## Branched-chain amino acid ABC transporter, periplasmic amino acid-binding protein (BraC-like) (PP_4867), Pseudomonas putida

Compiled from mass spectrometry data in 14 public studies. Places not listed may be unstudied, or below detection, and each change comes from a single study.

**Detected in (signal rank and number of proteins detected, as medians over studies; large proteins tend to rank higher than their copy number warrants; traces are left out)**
cultured cells | no. 220 of 2000 (13 studies, middle half 100 to 430)

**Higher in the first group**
fleQ deletion vs parent strain [engineered Pseudomonas putida KT2440 strain 2162 cells]: 1.9× (n=4)
gacA deletion vs parent strain [engineered Pseudomonas putida KT2440 strain 2162 cells]: 12× (n=4)
acetate vs glucose as carbon source [Pseudomonas putida KT2440 wild-type strain cultures]: 1.8× (n=3)
evolved strain LSM1 vs parental strain JE3692, both in high sugar mixture medium [cells of engineered Pseudomonas putida KT2440 strains]: 4.1× (n=4)
CRISPRi PP_0368+PP_0437 vs control strain [Pseudomonas putida KT2440 CRISPRi strains engineered for isoprenol production]: 1.8× (n=3)
CRISPRi PP_0368+PP_0528+PP_0812 vs control strain [Pseudomonas putida KT2440 CRISPRi strains engineered for isoprenol production]: 2.4× (n=3)
CRISPRi PP_0368+PP_0751+PP_0812+PP_0815 vs control strain [Pseudomonas putida KT2440 CRISPRi strains engineered for isoprenol production]: 1.9× (n=3)
CRISPRi PP_0368+PP_0751+PP_0812 vs control strain [Pseudomonas putida KT2440 CRISPRi strains engineered for isoprenol production]: 2.1× (n=3); this study has 18 more such comparisons

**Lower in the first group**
L-malate added to D-alanine vs D-alanine alone [engineered Pseudomonas putida KT2440 strain grown in M9 minimal medium]: 6.6× (n=3)
isoprenol vs no isoprenol [Pseudomonas putida KT2440 strain HGL0500 cultured in M9 glucose medium]: 1.7× (n=3)
isoprenol vs no isoprenol [Pseudomonas putida KT2440 strain HGL0638 cultured in M9 glucose medium]: 1.9× (n=3)
isoprenol vs no isoprenol [Pseudomonas putida KT2440 strain HGL0640 cultured in M9 glucose medium]: 3.4× (n=3)
high sugar mixture vs glucose minimal medium, evolved strain LSM1 [cells of engineered Pseudomonas putida KT2440 strains]: 2.3× (n=4)
1 g/L isoprenol vs no isoprenol [Pseudomonas putida KT2440 carrying an empty vector]: 4.2× (n=4)
48 h vs 8 h in deepwell plates [Pseudomonas putida KT2440 engineered strain 2595]: 6.2× (n=3)
CRISPRi of PP_0813, PP_1769, PP_4189 vs control strain [Pseudomonas putida KT2440 isoprenol-producing CRISPRi strains]: 1.9× (n=3)
30 mM NaF vs no NaF in PP_3125 deletion [Pseudomonas putida KT2440 cells in early exponential growth]: 1.6× (n=3)
0.5 uM PQQ vs DMSO, start-phase culture [Pseudomonas putida KT2440 cells]: 2.3× (n=4)
50 uM PQQ vs DMSO, start-phase culture [Pseudomonas putida KT2440 cells]: 2.5× (n=4)
gacA E197K and fabB L77P double mutant vs parental strain, both grown in 100 mM acetate [genome-reduced Pseudomonas putida KT2440 SEM1.4 cells grown on acetate minimal medium]: 2× (n=4)